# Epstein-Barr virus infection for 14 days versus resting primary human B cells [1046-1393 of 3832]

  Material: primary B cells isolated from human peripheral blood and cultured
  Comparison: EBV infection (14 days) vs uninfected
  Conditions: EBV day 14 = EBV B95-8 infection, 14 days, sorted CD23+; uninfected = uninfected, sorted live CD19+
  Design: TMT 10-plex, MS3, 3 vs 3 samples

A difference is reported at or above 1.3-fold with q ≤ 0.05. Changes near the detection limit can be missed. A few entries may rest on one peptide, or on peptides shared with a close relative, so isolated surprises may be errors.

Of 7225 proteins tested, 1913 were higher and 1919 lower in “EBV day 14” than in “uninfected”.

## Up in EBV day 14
  Golgi apparatus membrane protein TVP23 homolog B (TVP23B) — 2.9x, 3/3 agree
  Mitochondrial ribonuclease P catalytic subunit (PRORP) — 2.9x, 3/3 agree
  Fanconi anemia group J protein (BRIP1) — 2.9x, 3/3 agree
  DNA replication licensing factor MCM5 (MCM5) — 2.8x, 3/3 agree
  FAST kinase domain-containing protein 1, mitochondrial (FASTKD1) — 2.8x, 3/3 agree
  Phospholipase D1 (PLD1) — 2.8x, 3/3 agree
  Interferon-induced protein with tetratricopeptide repeats 2 (IFIT2) — 2.8x, 3/3 agree
  Ceramide synthase 6 (CERS6) — 2.8x, 2/2 agree
  DnaJ homolog subfamily C member 25 (DNAJC25) — 2.8x, 3/3 agree
  Phosphoserine phosphatase (PSPH) — 2.8x, 3/3 agree
  Nucleoside diphosphate kinase A (NME1) — 2.8x, 3/3 agree
  Argininosuccinate synthase (ASS1) — 2.8x, 3/3 agree
  Delta-1-pyrroline-5-carboxylate synthase (ALDH18A1) — 2.8x, 3/3 agree
  Toll-like receptor 7 (TLR7) — 2.8x, 3/3 agree
  Mitochondrial import inner membrane translocase subunit Tim8 B (TIMM8B) — 2.8x, 3/3 agree
  Inositol hexakisphosphate kinase 2 (IP6K2) — 2.8x, 2/2 agree
  Protein regulator of cytokinesis 1 (PRC1) — 2.8x, 3/3 agree
  RasGAP-activating-like protein 1 (RASAL1) — 2.8x, 3/3 agree
  Cytospin-B (SPECC1) — 2.8x, 3/3 agree
  Endoplasmin (HSP90B1) — 2.8x, 3/3 agree
  Intermediate conductance calcium-activated potassium channel protein 4 (KCNN4) — 2.8x, 2/2 agree
  Histone acetyltransferase type B catalytic subunit (HAT1) — 2.8x, 3/3 agree
  DNA polymerase delta subunit 2 (POLD2) — 2.8x, 3/3 agree
  N-lysine methyltransferase SMYD2 (SMYD2) — 2.8x, 3/3 agree
  Sterol-4-alpha-carboxylate 3-dehydrogenase, decarboxylating (NSDHL) — 2.8x, 3/3 agree
  Immunoglobulin lambda-like polypeptide 5 (IGLL5) — 2.7x, 3/3 agree
  Proline and serine-rich protein 1 (PROSER1) — 2.7x, 3/3 agree
  Lysine-specific demethylase 5C (KDM5C) — 2.7x, 3/3 agree
  Serine protease FAM111A (FAM111A) — 2.7x, 3/3 agree
  Centromere protein H (CENPH) — 2.7x, 3/3 agree
  COX assembly mitochondrial protein homolog (CMC1) — 2.7x, 3/3 agree
  Receptor expression-enhancing protein 4 (REEP4) — 2.7x, 3/3 agree
  NADP-dependent malic enzyme (ME1) — 2.7x, 3/3 agree
  45 kDa calcium-binding protein (SDF4) — 2.7x, 3/3 agree
  Endothelial cell-selective adhesion molecule (ESAM) — 2.7x, 2/2 agree
  Envelope glycoprotein GP350 (BLLF1) from Epstein-Barr virus — 2.7x, 3/3 agree
  Fibronectin type-III domain-containing protein 3A (FNDC3A) — 2.7x, 3/3 agree
  Proline-serine-threonine phosphatase-interacting protein 2 (PSTPIP2) — 2.7x, 3/3 agree
  E3 ubiquitin-protein ligase Mdm2 (MDM2) — 2.7x, 3/3 agree
  Apoptosis regulatory protein Siva (SIVA1) — 2.7x, 3/3 agree
  ER degradation-enhancing alpha-mannosidase-like protein 3 (EDEM3) — 2.7x, 3/3 agree
  Lathosterol oxidase (SC5D) — 2.7x, 3/3 agree
  GTPase IMAP family member 2 (GIMAP2) — 2.7x, 3/3 agree
  Uridine-cytidine kinase 2 (UCK2) — 2.7x, 3/3 agree
  Retinoblastoma-like protein 1 (RBL1) — 2.7x, 3/3 agree
  Peroxisomal 2,4-dienoyl-CoA reductase [(3E)-enoyl-CoA-producing] (DECR2) — 2.7x, 3/3 agree
  Inorganic pyrophosphatase (PPA1) — 2.7x, 3/3 agree
  Integral membrane protein GPR180 (GPR180) — 2.7x, 2/2 agree
  Coagulation factor XIII A chain (F13A1) — 2.7x, 3/3 agree
  Adenosine 3'-phospho 5'-phosphosulfate transporter 1 (SLC35B2) — 2.7x, 3/3 agree
  Calcium/calmodulin-dependent protein kinase type IV (CAMK4) — 2.7x, 3/3 agree
  Meiotic recombination protein REC8 homolog (REC8) — 2.7x, 3/3 agree
  Histone-lysine N-methyltransferase, H3 lysine-79 specific (DOT1L) — 2.7x, 3/3 agree
  Sperm-associated antigen 1 (SPAG1) — 2.7x, 3/3 agree
  Mitotic spindle assembly checkpoint protein MAD2A (MAD2L1) — 2.7x, 3/3 agree
  NACHT, LRR and PYD domains-containing protein 2 (NLRP2) — 2.7x, 3/3 agree
  Alpha- and gamma-adaptin-binding protein p34 (AAGAB) — 2.7x, 3/3 agree
  Scm-like with four MBT domains protein 2 (SFMBT2) — 2.7x, 2/2 agree
  Lanosterol synthase (LSS) — 2.7x, 3/3 agree
  Serine/threonine-protein phosphatase 6 regulatory ankyrin repeat subunit C (ANKRD52) — 2.6x, 3/3 agree
  Cdc42-interacting protein 4 (TRIP10) — 2.6x, 3/3 agree
  E3 ISG15--protein ligase HERC5 (HERC5) — 2.6x, 3/3 agree
  Exonuclease 3'-5' domain-containing protein 2 (EXD2) — 2.6x, 3/3 agree
  Calcium-transporting ATPase type 2C member 1 (ATP2C1) — 2.6x, 3/3 agree
  CD151 antigen (CD151) — 2.6x, 3/3 agree
  Endoplasmic reticulum-Golgi intermediate compartment protein 3 (ERGIC3) — 2.6x, 3/3 agree
  FMR1-interacting protein NUFIP2 (NUFIP2) — 2.6x, 3/3 agree
  Coiled-coil domain-containing protein 18 (CCDC18) — 2.6x, 3/3 agree
  Zinc finger protein Helios (IKZF2) — 2.6x, 3/3 agree
  CD59 glycoprotein (CD59) — 2.6x, 3/3 agree
  Lysine-specific demethylase 5D (KDM5D) — 2.6x, 2/2 agree
  mRNA export factor ICP27 homolog (BMLF1) from Epstein-Barr virus — 2.6x, 2/2 agree
  snRNA-activating protein complex subunit 4 (SNAPC4) — 2.6x, 3/3 agree
  Zinc finger protein 609 (ZNF609) — 2.6x, 3/3 agree
  Myristoylated alanine-rich C-kinase substrate (MARCKS) — 2.6x, 3/3 agree
  Dynein axonemal assembly factor 5 (DNAAF5) — 2.6x, 3/3 agree
  Signaling lymphocytic activation molecule (SLAMF1) — 2.6x, 3/3 agree
  Pyruvate carboxylase, mitochondrial (PC) — 2.6x, 3/3 agree
  Phospholipid-transporting ATPase ID (ATP8B2) — 2.6x, 2/2 agree
  Tyrosine-protein kinase ZAP-70 (ZAP70) — 2.6x, 3/3 agree
  TNF receptor-associated factor 1 (TRAF1) — 2.6x, 3/3 agree
  2'-5'-oligoadenylate synthase 1 (OAS1) — 2.6x, 3/3 agree
  Plasma alpha-L-fucosidase (FUCA2) — 2.6x, 2/2 agree
  Kelch-like protein 9 (KLHL9) — 2.6x, 2/2 agree
  Tetratricopeptide repeat protein 13 (TTC13) — 2.6x, 3/3 agree
  Beta-parvin (PARVB) — 2.6x, 3/3 agree
  Kinase D-interacting substrate of 220 kDa (KIDINS220) — 2.6x, 3/3 agree
  RNA polymerase II elongation factor ELL2 (ELL2) — 2.6x, 2/2 agree
  Squalene synthase (FDFT1) — 2.6x, 3/3 agree
  S-adenosylmethionine decarboxylase proenzyme (AMD1) — 2.6x, 3/3 agree
  Protein phosphatase EYA3 (EYA3) — 2.6x, 3/3 agree
  Glucocorticoid-induced transcript 1 protein (GLCCI1) — 2.6x, 2/2 agree
  Centromere protein T (CENPT) — 2.6x, 3/3 agree
  BAR/IMD domain-containing adapter protein 2-like 1 (BAIAP2L1) — 2.6x, 2/2 agree
  Bifunctional 3'-phosphoadenosine 5'-phosphosulfate synthase 2 (PAPSS2) — 2.6x, 2/2 agree
  Serine/threonine-protein kinase VRK2 (VRK2) — 2.6x, 3/3 agree
  Death-associated protein kinase 2 (DAPK2) — 2.6x, 3/3 agree
  Homer protein homolog 1 (HOMER1) — 2.6x, 3/3 agree
  Oxysterol-binding protein-related protein 3 (OSBPL3) — 2.6x, 3/3 agree
  Lysine-rich nucleolar protein 1 (KNOP1) — 2.6x, 3/3 agree
  Tryptophan--tRNA ligase, cytoplasmic (WARS1) — 2.6x, 3/3 agree
  Uncharacterized protein KIAA0513 (KIAA0513) — 2.6x, 3/3 agree
  Dehydrogenase/reductase SDR family member 7B (DHRS7B) — 2.6x, 3/3 agree
  Ras-related protein Rab-33A (RAB33A) — 2.5x, 3/3 agree
  Protein Aster-A (GRAMD1A) — 2.5x, 3/3 agree
  Protein arginine N-methyltransferase 3 (PRMT3) — 2.5x, 3/3 agree
  Ubiquitin-conjugating enzyme E2 J1 (UBE2J1) — 2.5x, 3/3 agree
  Transcription termination factor 2 (TTF2) — 2.5x, 3/3 agree
  Transmembrane protein 131 (TMEM131) — 2.5x, 3/3 agree
  Kinesin-like protein KIF1C (KIF1C) — 2.5x, 3/3 agree
  Alkyldihydroxyacetonephosphate synthase, peroxisomal (AGPS) — 2.5x, 3/3 agree
  CD27 antigen (CD27) — 2.5x, 3/3 agree
  Transcription factor Dp-1 (TFDP1) — 2.5x, 3/3 agree
  Inhibitor of nuclear factor kappa-B kinase-interacting protein (IKBIP) — 2.5x, 3/3 agree
  Overexpressed in colon carcinoma 1 protein (OCC1) — 2.5x, 3/3 agree
  Small integral membrane protein 19 (SMIM19) — 2.5x, 2/2 agree
  Holocytochrome c-type synthase (HCCS) — 2.5x, 3/3 agree
  Mitochondrial inner membrane protease subunit 2 (IMMP2L) — 2.5x, 2/2 agree
  Selenoprotein K (SELENOK) — 2.5x, 2/2 agree
  2-hydroxyacylsphingosine 1-beta-galactosyltransferase (UGT8) — 2.5x, 2/2 agree
  Mitochondrial dicarboxylate carrier (SLC25A10) — 2.5x, 3/3 agree
  Alanine--tRNA ligase, cytoplasmic (AARS1) — 2.5x, 3/3 agree
  Tubulin-specific chaperone E (TBCE) — 2.5x, 3/3 agree
  Nucleotidyltransferase MB21D2 (MB21D2) — 2.5x, 2/2 agree
  Phosphatidylinositol 4-kinase type 2-beta (PI4K2B) — 2.5x, 3/3 agree
  La-related protein 4 (LARP4) — 2.5x, 3/3 agree
  Centromere protein S (CENPS) — 2.5x, 3/3 agree
  G protein-regulated inducer of neurite outgrowth 1 (GPRIN1) — 2.5x, 3/3 agree
  Hypoxia up-regulated protein 1 (HYOU1) — 2.5x, 3/3 agree
  UPF0488 protein C8orf33 (C8orf33) — 2.5x, 3/3 agree
  Liprin-beta-1 (PPFIBP1) — 2.5x, 3/3 agree
  SRSF protein kinase 1 (SRPK1) — 2.5x, 3/3 agree
  Protein Niban 1 (NIBAN1) — 2.5x, 3/3 agree
  Proteasome assembly chaperone 1 (PSMG1) — 2.5x, 3/3 agree
  Nucleotide triphosphate diphosphatase NUDT15 (NUDT15) — 2.5x, 2/2 agree
  Guanylate-binding protein 1 (GBP1) — 2.5x, 3/3 agree
  Protein disulfide-isomerase (P4HB) — 2.5x, 3/3 agree
  Polypeptide N-acetylgalactosaminyltransferase 2 (GALNT2) — 2.5x, 3/3 agree
  Leucine-rich repeat-containing protein 42 (LRRC42) — 2.5x, 3/3 agree
  Complex III assembly factor LYRM7 (LYRM7) — 2.5x, 3/3 agree
  Glycoprotein endo-alpha-1,2-mannosidase (MANEA) — 2.5x, 3/3 agree
  Tetratricopeptide repeat protein 21B (TTC21B) — 2.5x, 2/2 agree
  Choline/ethanolamine transporter FLVCR1 (FLVCR1) — 2.5x, 3/3 agree
  AT-rich interactive domain-containing protein 3B (ARID3B) — 2.5x, 3/3 agree
  Spindlin interactor and repressor of chromatin-binding protein (SPINDOC) — 2.5x, 3/3 agree
  Rho GTPase-activating protein 18 (ARHGAP18) — 2.5x, 3/3 agree
  Protein disulfide-isomerase A6 (PDIA6) — 2.4x, 3/3 agree
  Thiosulfate sulfurtransferase (TST) — 2.4x, 3/3 agree
  55 kDa erythrocyte membrane protein (MPP1) — 2.4x, 3/3 agree
  GTPase IMAP family member 4 (GIMAP4) — 2.4x, 2/2 agree
  Phosphatidylinositol-3,5-bisphosphate 3-phosphatase MTMR2 (MTMR2) — 2.4x, 2/2 agree
  DNA (cytosine-5)-methyltransferase 3A (DNMT3A) — 2.4x, 3/3 agree
  Ras GTPase-activating-like protein IQGAP2 (IQGAP2) — 2.4x, 3/3 agree
  Serine/threonine-protein kinase RIO2 (RIOK2) — 2.4x, 3/3 agree
  Inositol-3-phosphate synthase 1 (ISYNA1) — 2.4x, 3/3 agree
  Programmed cell death 1 ligand 1 (CD274) — 2.4x, 3/3 agree
  Ubiquitin carboxyl-terminal hydrolase isozyme L1 (UCHL1) — 2.4x, 3/3 agree
  Zinc-regulated GTPase metalloprotein activator 1A (ZNG1A) — 2.4x, 3/3 agree
  Prelamin-A/C (LMNA) — 2.4x, 3/3 agree
  Calcyclin-binding protein (CACYBP) — 2.4x, 3/3 agree
  Choline transporter-like protein 1 (SLC44A1) — 2.4x, 3/3 agree
  Heat shock 70 kDa protein 13 (HSPA13) — 2.4x, 3/3 agree
  Glomulin (GLMN) — 2.4x, 3/3 agree
  All trans-polyprenyl-diphosphate synthase PDSS2 (PDSS2) — 2.4x, 3/3 agree
  Dedicator of cytokinesis protein 7 (DOCK7) — 2.4x, 3/3 agree
  UDP-N-acetylhexosamine pyrophosphorylase (UAP1) — 2.4x, 3/3 agree
  Dystroglycan 1 (DAG1) — 2.4x, 2/2 agree
  Protein SCO2 homolog, mitochondrial (SCO2) — 2.4x, 3/3 agree
  EEF1A lysine methyltransferase 1 (EEF1AKMT1) — 2.4x, 3/3 agree
  Semaphorin-7A (SEMA7A) — 2.4x, 3/3 agree
  Protein FAM222B (FAM222B) — 2.4x, 2/2 agree
  Band 4.1-like protein 5 (EPB41L5) — 2.4x, 3/3 agree
  Threonylcarbamoyl-AMP synthase (YRDC) — 2.4x, 2/2 agree
  Proteasome activator complex subunit 3 (PSME3) — 2.4x, 3/3 agree

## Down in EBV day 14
  PH domain leucine-rich repeat-containing protein phosphatase 1 (PHLPP1) — 2.4x, 2/2 agree
  Dual specificity protein kinase CLK1 (CLK1) — 2.4x, 3/3 agree
  F-box-like/WD repeat-containing protein TBL1X (TBL1X) — 2.4x, 3/3 agree
  Serine/threonine-protein phosphatase 4 catalytic subunit (PPP4C) — 2.4x, 3/3 agree
  EKC/KEOPS complex subunit TP53RK (TP53RK) — 2.4x, 3/3 agree
  CD83 antigen (CD83) — 2.4x, 3/3 agree
  B-cell CLL/lymphoma 7 protein family member C (BCL7C) — 2.4x, 3/3 agree
  NAD(P)H oxidoreductase RTN4IP1, mitochondrial (RTN4IP1) — 2.4x, 3/3 agree
  Ras-related protein Rab-22A (RAB22A) — 2.4x, 3/3 agree
  Ribonucleoside-diphosphate reductase subunit M2 B (RRM2B) — 2.4x, 3/3 agree
  Histone H2A.V (H2AZ2) — 2.4x, 3/3 agree
  Glucosamine-6-phosphate deaminase 2 (GNPDA2) — 2.4x, 3/3 agree
  Selenocysteine lyase (SCLY) — 2.4x, 3/3 agree
  Transaldolase (TALDO1) — 2.4x, 3/3 agree
  Histone deacetylase complex subunit SAP130 (SAP130) — 2.4x, 3/3 agree
  Tropomyosin alpha-3 chain (TPM3) — 2.4x, 3/3 agree
  AFG1-like ATPase (AFG1L) — 2.4x, 3/3 agree
  GA-binding protein alpha chain (GABPA) — 2.4x, 3/3 agree
  B-cell CLL/lymphoma 7 protein family member A (BCL7A) — 2.3x, 3/3 agree
  mRNA decay activator protein ZFP36L2 (ZFP36L2) — 2.3x, 3/3 agree
  G protein-coupled receptor kinase 5 (GRK5) — 2.3x, 3/3 agree
  Mitogen-activated protein kinase kinase kinase kinase 4 (MAP4K4) — 2.3x, 3/3 agree
  Protein phosphatase 3 catalytic subunit alpha (PPP3CA) — 2.3x, 3/3 agree
  Geranylgeranyl transferase type-1 subunit beta (PGGT1B) — 2.3x, 3/3 agree
  Oligoribonuclease, mitochondrial (REXO2) — 2.3x, 3/3 agree
  Inhibitor of growth protein 4 (ING4) — 2.3x, 3/3 agree
  Glucocorticoid modulatory element-binding protein 2 (GMEB2) — 2.3x, 3/3 agree
  DENN domain-containing protein 3 (DENND3) — 2.3x, 3/3 agree
  Vinculin (VCL) — 2.3x, 3/3 agree
  Neutral alpha-glucosidase AB (GANAB) — 2.3x, 3/3 agree
  UPF0688 protein C1orf174 (C1orf174) — 2.3x, 2/2 agree
  Cytochrome b-245 light chain (CYBA) — 2.3x, 3/3 agree
  Type 1 phosphatidylinositol 4,5-bisphosphate 4-phosphatase (PIP4P1) — 2.3x, 3/3 agree
  Retinitis pigmentosa 9 protein (RP9) — 2.3x, 3/3 agree
  F-actin-capping protein subunit alpha-1 (CAPZA1) — 2.3x, 3/3 agree
  Arf-GAP with coiled-coil, ANK repeat and PH domain-containing protein 2 (ACAP2) — 2.3x, 3/3 agree
  Synaptogyrin-2 (SYNGR2) — 2.3x, 3/3 agree
  RUN and FYVE domain-containing protein 1 (RUFY1) — 2.3x, 3/3 agree
  cAMP-dependent protein kinase type II-alpha regulatory subunit (PRKAR2A) — 2.3x, 3/3 agree
  m7GpppX diphosphatase (DCPS) — 2.3x, 3/3 agree
  WD repeat-containing protein 44 (WDR44) — 2.3x, 3/3 agree
  Unconventional myosin-XV (MYO15A) — 2.3x, 3/3 agree
  Tyrosine-protein kinase CSK (CSK) — 2.3x, 3/3 agree
  Rho GTPase-activating protein 17 (ARHGAP17) — 2.3x, 3/3 agree
  Nuclear transcription factor Y subunit gamma (NFYC) — 2.3x, 3/3 agree
  Nischarin (NISCH) — 2.3x, 3/3 agree
  Transmembrane protein 65 (TMEM65) — 2.3x, 3/3 agree
  Protein phosphatase 1F (PPM1F) — 2.3x, 3/3 agree
  Methylated-DNA--protein-cysteine methyltransferase (MGMT) — 2.3x, 3/3 agree
  Serine/threonine-protein kinase D3 (PRKD3) — 2.3x, 3/3 agree
  Ras-related protein Rap-2c (RAP2C) — 2.3x, 3/3 agree
  1-phosphatidylinositol 3-phosphate 5-kinase (PIKFYVE) — 2.3x, 3/3 agree
  SR-related and CTD-associated factor 4 (SCAF4) — 2.3x, 3/3 agree
  Protein MIS12 homolog (MIS12) — 2.3x, 3/3 agree
  14-3-3 protein beta/alpha (YWHAB) — 2.3x, 3/3 agree
  Tumor necrosis factor alpha-induced protein 8 (TNFAIP8) — 2.3x, 3/3 agree
  Mitogen-activated protein kinase kinase kinase 1 (MAP3K1) — 2.3x, 3/3 agree
  Zinc fingers and homeoboxes protein 2 (ZHX2) — 2.3x, 3/3 agree
  cAMP-dependent protein kinase catalytic subunit beta (PRKACB) — 2.3x, 3/3 agree
  Protein BANP (BANP) — 2.3x, 3/3 agree
  Peptidyl-prolyl cis-trans isomerase NIMA-interacting 4 (PIN4) — 2.3x, 3/3 agree
  CDC42 small effector protein 1 (CDC42SE1) — 2.3x, 2/2 agree
  Quinone oxidoreductase (CRYZ) — 2.3x, 3/3 agree
  Palmitoyltransferase ZDHHC2 (ZDHHC2) — 2.3x, 3/3 agree
  Putative monooxygenase p33MONOX (KIAA1191) — 2.3x, 3/3 agree
  ATP-dependent DNA helicase Q1 (RECQL) — 2.3x, 3/3 agree
  Son of sevenless homolog 2 (SOS2) — 2.3x, 3/3 agree
  Alpha/beta hydrolase domain-containing protein 17B (ABHD17B) — 2.3x, 2/2 agree
  Coactosin-like protein (COTL1) — 2.3x, 3/3 agree
  Chromatin modification-related protein MEAF6 (MEAF6) — 2.2x, 3/3 agree
  Malonate--CoA ligase ACSF3, mitochondrial (ACSF3) — 2.2x, 3/3 agree
  Tyrosine-protein kinase Blk (BLK) — 2.2x, 3/3 agree
  Zinc finger protein OZF (ZNF146) — 2.2x, 3/3 agree
  CCR4-NOT transcription complex subunit 6-like (CNOT6L) — 2.2x, 2/2 agree
  Collagen alpha-1(VI) chain (COL6A1) — 2.2x, 2/2 agree
  BCL-6 corepressor (BCOR) — 2.2x, 3/3 agree
  Flotillin-2 (FLOT2) — 2.2x, 3/3 agree
  Acidic leucine-rich nuclear phosphoprotein 32 family member A (ANP32A) — 2.2x, 3/3 agree
  F-box/WD repeat-containing protein 11 (FBXW11) — 2.2x, 3/3 agree
  Brain acid soluble protein 1 (BASP1) — 2.2x, 3/3 agree
  Lamin-B1 (LMNB1) — 2.2x, 3/3 agree
  TNFAIP3-interacting protein 2 (TNIP2) — 2.2x, 3/3 agree
  Sorting nexin-3 (SNX3) — 2.2x, 3/3 agree
  Mitogen-activated protein kinase kinase kinase 8 (MAP3K8) — 2.2x, 3/3 agree
  Protein-glutamine gamma-glutamyltransferase 2 (TGM2) — 2.2x, 3/3 agree
  Ubiquitin carboxyl-terminal hydrolase 11 (USP11) — 2.2x, 3/3 agree
  Ribokinase (RBKS) — 2.2x, 3/3 agree
  CDKN2A-interacting protein (CDKN2AIP) — 2.2x, 3/3 agree
  Neurabin-2 (PPP1R9B) — 2.2x, 3/3 agree
  Methylglutaconyl-CoA hydratase, mitochondrial (AUH) — 2.2x, 3/3 agree
  Carabin (TBC1D10C) — 2.2x, 3/3 agree
  Glutathione S-transferase LANCL1 (LANCL1) — 2.2x, 3/3 agree
  THUMP domain-containing protein 1 (THUMPD1) — 2.2x, 3/3 agree
  NIF3-like protein 1 (NIF3L1) — 2.2x, 3/3 agree
  Cannabinoid receptor 2 (CNR2) — 2.2x, 3/3 agree
  Histone-lysine N-methyltransferase SETD1B (SETD1B) — 2.2x, 3/3 agree
  Ras association domain-containing protein 2 (RASSF2) — 2.2x, 3/3 agree
  Transcription initiation factor TFIID subunit 4 (TAF4) — 2.2x, 3/3 agree
  Ras-related GTP-binding protein A (RRAGA) — 2.2x, 3/3 agree
  Electron transfer flavoprotein regulatory factor 1 (ETFRF1) — 2.2x, 2/2 agree
  D-glutamate cyclase, mitochondrial (DGLUCY) — 2.2x, 3/3 agree
  Paired amphipathic helix protein Sin3a (SIN3A) — 2.2x, 3/3 agree
  Rabankyrin-5 (ANKFY1) — 2.2x, 3/3 agree
  Ras-related protein Rab-4B (RAB4B) — 2.2x, 3/3 agree
  Phosphatidylethanolamine-binding protein 1 (PEBP1) — 2.2x, 3/3 agree
  Rab GTPase-activating protein 1-like (RABGAP1L) — 2.2x, 3/3 agree
  Nuclear receptor subfamily 2 group C member 2 (NR2C2) — 2.2x, 3/3 agree
  Enhancer of polycomb homolog 1 (EPC1) — 2.2x, 3/3 agree
  Protein kinase C epsilon type (PRKCE) — 2.2x, 3/3 agree
  AT-rich interactive domain-containing protein 4B (ARID4B) — 2.2x, 3/3 agree
  Zinc finger and BTB domain-containing protein 24 (ZBTB24) — 2.2x, 3/3 agree
  Leukocyte receptor cluster member 1 (LENG1) — 2.2x, 3/3 agree
  MOB-like protein phocein (MOB4) — 2.2x, 3/3 agree
  Biogenesis of lysosome-related organelles complex 1 subunit 5 (BLOC1S5) — 2.2x, 3/3 agree
  WD repeat-containing protein WRAP73 (WRAP73) — 2.2x, 2/2 agree
  PRA1 family protein 3 (ARL6IP5) — 2.2x, 3/3 agree
  Histone deacetylase 5 (HDAC5) — 2.2x, 3/3 agree
  Polyhomeotic-like protein 1 (PHC1) — 2.2x, 3/3 agree
  Dipeptidyl peptidase 2 (DPP7) — 2.2x, 3/3 agree
  Coenzyme Q-binding protein COQ10 homolog B, mitochondrial (COQ10B) — 2.2x, 3/3 agree
  Protein sprouty homolog 1 (SPRY1) — 2.2x, 2/2 agree
  Adenylyl cyclase-associated protein 1 (CAP1) — 2.2x, 3/3 agree
  Actin-related protein 2/3 complex subunit 4 (ARPC4) — 2.2x, 3/3 agree
  Zinc finger protein 574 (ZNF574) — 2.2x, 3/3 agree
  Striatin-interacting protein 1 (STRIP1) — 2.2x, 3/3 agree
  Serine/threonine-protein kinase VRK3 (VRK3) — 2.2x, 3/3 agree
  Low affinity immunoglobulin gamma Fc region receptor II-b (FCGR2B) — 2.2x, 3/3 agree
  SH3 domain-binding protein 1 (SH3BP1) — 2.2x, 3/3 agree
  RNA binding motif protein, X-linked-like-1 (RBMXL1) — 2.2x, 3/3 agree
  Estradiol 17-beta-dehydrogenase 11 (HSD17B11) — 2.2x, 3/3 agree
  Transforming growth factor beta regulator 1 (TBRG1) — 2.2x, 3/3 agree
  Tensin-3 (TNS3) — 2.2x, 3/3 agree
  N-acetyl-D-glucosamine kinase (NAGK) — 2.2x, 3/3 agree
  Methyl-CpG-binding domain protein 1 (MBD1) — 2.2x, 3/3 agree
  Nesprin-3 (SYNE3) — 2.2x, 3/3 agree
  Ras GTPase-activating protein 2 (RASA2) — 2.2x, 3/3 agree
  Fucose-1-phosphate guanylyltransferase (FPGT) — 2.2x, 2/2 agree
  Protein argonaute-4 (AGO4) — 2.1x, 3/3 agree
  Coiled-coil domain-containing protein 127 (CCDC127) — 2.1x, 3/3 agree
  Krueppel-like factor 12 (KLF12) — 2.1x, 3/3 agree
  Dynein light chain 2, cytoplasmic (DYNLL2) — 2.1x, 2/2 agree
  Centriolin (CNTRL) — 2.1x, 3/3 agree
  Engulfment and cell motility protein 2 (ELMO2) — 2.1x, 3/3 agree
  Centrosome-associated protein ALMS1 (ALMS1) — 2.1x, 3/3 agree
  Protein NipSnap homolog 2 (NIPSNAP2) — 2.1x, 3/3 agree
  Sorting nexin-6 (SNX6) — 2.1x, 3/3 agree
  Alpha/beta hydrolase domain-containing protein 17A (ABHD17A) — 2.1x, 3/3 agree
  Leucine-rich repeat and calponin homology domain-containing protein 4 (LRCH4) — 2.1x, 3/3 agree
  Structural maintenance of chromosomes protein 5 (SMC5) — 2.1x, 3/3 agree
  RNA-binding protein 38 (RBM38) — 2.1x, 3/3 agree
  KICSTOR subunit 2 (KICS2) — 2.1x, 3/3 agree
  SUN domain-containing protein 2 (SUN2) — 2.1x, 3/3 agree
  Aldo-keto reductase family 1 member B1 (AKR1B1) — 2.1x, 3/3 agree
  Triple functional domain protein (TRIO) — 2.1x, 3/3 agree
  Serine/threonine-protein kinase 11-interacting protein (STK11IP) — 2.1x, 3/3 agree
  MOB kinase activator 2 (MOB2) — 2.1x, 3/3 agree
  Biogenesis of lysosome-related organelles complex 1 subunit 1 (BLOC1S1) — 2.1x, 3/3 agree
  Sodium/hydrogen exchanger 9 (SLC9A9) — 2.1x, 2/2 agree
  Vacuolar protein sorting-associated protein 18 homolog (VPS18) — 2.1x, 3/3 agree
  MICOS complex subunit MIC27 (APOOL) — 2.1x, 3/3 agree
  Lysine-specific demethylase 2B (KDM2B) — 2.1x, 2/2 agree
  Centrosome-associated protein CEP250 (CEP250) — 2.1x, 3/3 agree
  Rab11 family-interacting protein 4 (RAB11FIP4) — 2.1x, 2/2 agree
  B-cell antigen receptor complex-associated protein alpha chain (CD79A) — 2.1x, 3/3 agree
  Sin3 histone deacetylase corepressor complex component SDS3 (SUDS3) — 2.1x, 3/3 agree
  Butyrophilin subfamily 3 member A2 (BTN3A2) — 2.1x, 2/2 agree
  Stromal interaction molecule 2 (STIM2) — 2.1x, 3/3 agree
  Centrosomal protein of 162 kDa (CEP162) — 2.1x, 2/2 agree
  Thymocyte nuclear protein 1 (THYN1) — 2.1x, 3/3 agree
  Sialic acid-binding Ig-like lectin 10 (SIGLEC10) — 2.1x, 2/2 agree
  Zinc finger protein 606 (ZNF606) — 2.1x, 2/2 agree
  Serine beta-lactamase-like protein LACTB, mitochondrial (LACTB) — 2.1x, 3/3 agree
  Beta-adducin (ADD2) — 2.1x, 3/3 agree
  FGFR1 oncogene partner 2 (FGFR1OP2) — 2.1x, 3/3 agree